## Mus musculus Dnttip2 (Deoxynucleotidyltransferase terminal-interacting protein 2) (entries 1 to 154 of 309)

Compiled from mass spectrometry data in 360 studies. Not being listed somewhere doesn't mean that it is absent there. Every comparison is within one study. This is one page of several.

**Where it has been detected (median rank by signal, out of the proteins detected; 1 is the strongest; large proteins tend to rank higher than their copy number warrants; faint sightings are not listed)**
  colon	rank 370 of 7500 (5 studies, 300 to 5200)
  ML-1 cells	rank 370 of 7000 (1 study)
  RIL-175 cells	rank 200 of 1900 (1 study)
  tendon	rank 290 of 3600 (1 study)
  renal proximal tubule cells	rank 260 of 2000 (1 study)
  primary neurons	rank 590 of 9200 (1 study)
  cecum	rank 400 of 4200 (1 study)
  brain endothelial cells	rank 550 of 6400 (2 studies, 540 to 560)
  ovary	rank 630 of 6900 (2 studies, 150 to 1100)
  MEF cells	rank 650 of 5100 (1 study)
  LLC cells	rank 720 of 5500 (1 study)
  MH22a cells	rank 820 of 6300 (1 study)
  blood progenitor cells	rank 950 of 8300 (1 study)
  Paneth cells (Mus musculus with Salmonella enterica)	rank 730 of 4600 (1 study)
  Paneth cells	rank 730 of 4600 (1 study)
  pluripotent stem cells	rank 930 of 7000 (1 study)
  mIMCD-3 cells	rank 800 of 5100 (2 studies, 110 to 1500)
  muscle-tendon junction	rank 670 of 3400 (1 study)
  lymph node T cells	rank 980 of 7000 (1 study)
  hepatoma cells	rank 1100 of 8600 (1 study)
  BMA3.1A7 cells	rank 880 of 5500 (1 study)
  B cells	rank 960 of 6000 (3 studies, 460 to 1200)
  tenocytes	rank 980 of 6200 (1 study)
  Neuro-2a cells	rank 1000 of 6900 (3 studies, 540 to 2400)
  marginal zone B cells	rank 880 of 4900 (1 study)
  splenic marginal zone B cells	rank 880 of 4900 (1 study)
  cardiac outflow tract	rank 1000 of 6200 (1 study)
  naive CD8+ T cells	rank 880 of 4700 (2 studies, 730 to 1000)
  preCFU-E bone marrow progenitors	rank 910 of 4400 (1 study)
  N9 microglia	rank 1100 of 6300 (1 study)
  immortalized macrophages	rank 980 of 4900 (1 study)
  NSC-34 cells	rank 1200 of 6300 (1 study)
  preMegE bone marrow progenitors	rank 950 of 4200 (1 study)
  sciatic nerve	rank 1100 of 5800 (2 studies, 530 to 1700)
  activated CD4+ T cells	rank 1000 of 4600 (2 studies, 970 to 1000)
  activated B cells	rank 1300 of 7800 (2 studies, 950 to 1700)
  spermatogonia	rank 1200 of 5900 (2 studies, 950 to 1400)
  CD4+ T cells	rank 1300 of 7100 (7 studies, 560 to 3100)
  CD8+ T cells	rank 1200 of 6500 (14 studies, middle half 970 to 1400)
  femur	rank 1200 of 6200 (1 study)
  blastocyst	rank 1000 of 4400 (3 studies, 1000 to 1200)
  embryonic stem cells	rank 1100 of 4900 (24 studies, middle half 980 to 1300)
  J774A.1 cells	rank 1200 of 5900 (1 study)
  spleen B cells	rank 1200 of 5900 (2 studies, 1200 to 1300)
  T cells	rank 1300 of 6100 (3 studies, 960 to 1500)
  B16 cells	rank 1300 of 5600 (1 study)
  embryonic fibroblasts	rank 1300 of 5900 (20 studies, middle half 600 to 2000)
  Th17 cells	rank 1100 of 4600 (2 studies, 430 to 1900)
  leukemia stem cells	rank 1300 of 6100 (2 studies)
  retina	rank 1400 of 6100 (3 studies, 1200 to 2600)
  Th2 cells	rank 1500 of 7200 (2 studies, 1300 to 1700)
  somites	rank 1500 of 7500 (1 study)
  Pfa1 embryonic fibroblasts	rank 940 of 2800 (1 study)
  NIH-3T3 cells	rank 1300 of 4900 (7 studies, 810 to 1800)
  small intestine	rank 1400 of 6000 (2 studies, 140 to 2800)
  anterior presomitic mesoderm	rank 1600 of 7500 (1 study)
  posterior presomitic mesoderm	rank 1600 of 7400 (1 study)
  B16-F10 cells	rank 1600 of 7400 (1 study)
  colon epithelium (Mus musculus with Citrobacter rodentium)	rank 1500 of 6300 (1 study)
  intestinal organoids	rank 1300 of 4600 (3 studies, 1200 to 2800)
  hepatocytes	rank 1600 of 6600 (3 studies, 1200 to 1600)
  CGR8 cells	rank 1500 of 6000 (1 study)
  kidney medullary cells	rank 1300 of 4200 (1 study)
  cytotoxic T cells	rank 1600 of 6600 (5 studies, 1300 to 1600)
  pelvis	rank 1600 of 6100 (1 study)
  pancreatic cancer cells	rank 1700 of 7100 (1 study)
  AML12 cells	rank 1500 of 5600 (2 studies, 1200 to 1800)
  gastruloids	rank 1500 of 5000 (1 study)
  IMG microglial cells	rank 1800 of 7700 (2 studies, 1600 to 2000)
  Hoxb8-FL cells	rank 1100 of 2600 (1 study)
  epididymal white adipose tissue	rank 1600 of 6100 (2 studies, 1300 to 2000)
  Ba/F3 cells	rank 1500 of 4900 (3 studies, 1100 to 1600)
  forearm bone	rank 1700 of 6400 (1 study)
  induced regulatory T cells	rank 1400 of 3800 (1 study)
  embryo	rank 1700 of 5700 (1 study)
  spermatocytes	rank 1900 of 7000 (1 study)
  head	rank 1700 of 5800 (1 study)
  RAW264.7 cells	rank 1700 of 5300 (3 studies, 1500 to 2100)
  E0771 cells	rank 1900 of 6000 (1 study)
  Hepa 1-6 cells	rank 1900 of 6100 (2 studies, 1100 to 2700)
  fibroblasts	rank 1900 of 6400 (2 studies, 1400 to 2500)
  activated splenocytes	rank 1700 of 5000 (1 study)
  intestine	rank 2200 of 7800 (2 studies, 150 to 4200)
  pancreatic epithelial cells	rank 1800 of 5400 (1 study)
  fetal liver HSPCs	rank 1500 of 3800 (1 study)
  bone marrow pro/pre-B cells	rank 1600 of 4200 (1 study)
  naive CD4+ T cells	rank 1600 of 3800 (3 studies, 640 to 2000)
  primary myoblasts	rank 1800 of 5000 (2 studies, 1100 to 2600)
  ileum	rank 2000 of 6100 (1 study)
  neuroblastoma tumor	rank 2300 of 8200 (2 studies, 1200 to 3500)
  MutuDC cells	rank 2100 of 6400 (1 study)
  colon epithelial cells	rank 2100 of 6800 (3 studies, 1400 to 2600)
  microglia	rank 2000 of 6100 (8 studies, middle half 1500 to 2300)
  cerebral cortex	rank 2100 of 6300 (3 studies, 1900 to 6000)
  LM3 cells	rank 2000 of 5800 (1 study)
  muscle satellite cells	rank 1400 of 2700 (1 study)
  iKras PDAC cells	rank 1900 of 5100 (1 study)
  immortalized bone marrow-derived macrophages	rank 1800 of 4400 (5 studies, 910 to 1900)
  C2C12 cells	rank 2100 of 6100 (2 studies, 1100 to 3000)
  spleen	rank 2300 of 7500 (9 studies, middle half 1800 to 3200)
  thymus	rank 2400 of 7900 (2 studies, 1600 to 3200)
  lung	rank 2200 of 6300 (9 studies, middle half 1300 to 2900)
  spinal cord neural stem cells	rank 2000 of 5400 (1 study)
  small intestine epithelium	rank 1900 of 4900 (1 study)
  CT26 cells	rank 1300 of 2100 (1 study)
  embryo head	rank 2400 of 7400 (1 study)
  paw skin	rank 2300 of 6900 (2 studies, 1000 to 3500)
  lineage-negative bone marrow cells	rank 1700 of 4000 (1 study)
  Hoxb8 progenitor cells	rank 1900 of 4800 (1 study)
  small cell lung cancer cells	rank 2100 of 5700 (1 study)
  inhibitory forebrain neurons	rank 1700 of 3800 (1 study)
  lung adenocarcinoma cells	rank 2100 of 5500 (1 study)
  peritoneal exudate cells	rank 2000 of 4700 (1 study)
  BV-2 cells	rank 2200 of 6200 (3 studies, 760 to 2400)
  Y1 cells	rank 1700 of 3400 (1 study)
  spinal cord stem cell cultures	rank 2100 of 4900 (1 study)
  intestinal crypts	rank 1800 of 3800 (2 studies, 850 to 2800)
  natural killer cells	rank 2000 of 4600 (2 studies, 1300 to 2700)
  muscle stem cells	rank 2300 of 5900 (2 studies, 2200 to 2400)
  AML cells	rank 2200 of 5600 (1 study)
  subcutaneous white adipose tissue	rank 2600 of 7100 (2 studies, 1500 to 3600)
  activated T cells	rank 1400 of 2300 (1 study)
  lung fibroblasts	rank 2600 of 7100 (1 study)
  lung tumor	rank 2200 of 5000 (2 studies, 2100 to 2300)
  spleen T cells	rank 1800 of 3300 (1 study)
  pericytes	rank 2200 of 5000 (1 study)
  hematopoietic progenitor cells	rank 2600 of 6600 (1 study)
  distal colon	rank 2500 of 6000 (1 study)
  cancer-associated fibroblasts	rank 2400 of 5500 (1 study)
  T-cell blasts	rank 2100 of 4100 (1 study)
  mammary tumor cells	rank 1700 of 2700 (1 study)
  liver	rank 2600 of 6100 (28 studies, middle half 2000 to 3700)
  liver sinusoidal endothelial cells	rank 2700 of 6500 (1 study)
  stomach	rank 2900 of 7700 (3 studies, 260 to 5100)
  bEnd.3 cells	rank 2500 of 5600 (1 study)
  pre-B cells	rank 1800 of 3000 (2 studies, 1700 to 2000)
  cerebellum	rank 2800 of 6900 (3 studies, 2200 to 3800)
  spinal cord macrophages	rank 3200 of 8400 (1 study)
  proximal colon	rank 2700 of 5900 (1 study)
  large intestine	rank 3000 of 7300 (1 study)
  MIN6 cells	rank 3200 of 8300 (1 study)
  pancreatic cancer organoids	rank 2500 of 5100 (1 study)
  gonadal white adipocytes	rank 3100 of 7600 (1 study)
  heart	rank 2500 of 4900 (3 studies, 460 to 2900)
  CLU177 cells	rank 2400 of 4100 (1 study)
  neural stem cells	rank 2300 of 4000 (3 studies, 680 to 5400)
  kidney	rank 3100 of 7100 (6 studies, 340 to 4100)
  bone marrow	rank 3300 of 7600 (2 studies, 2800 to 3800)
  bone marrow monocytes	rank 2400 of 4100 (1 study)
  cortical neurons	rank 3000 of 6000 (5 studies, 2800 to 4000)
  peritoneal mast cells	rank 2700 of 4700 (1 study)
  bone marrow inflammatory monocytes	rank 3200 of 6700 (1 study)
  calvaria	rank 2700 of 4600 (1 study)
  bone marrow-derived macrophages	rank 3200 of 6300 (5 studies, 1600 to 4200)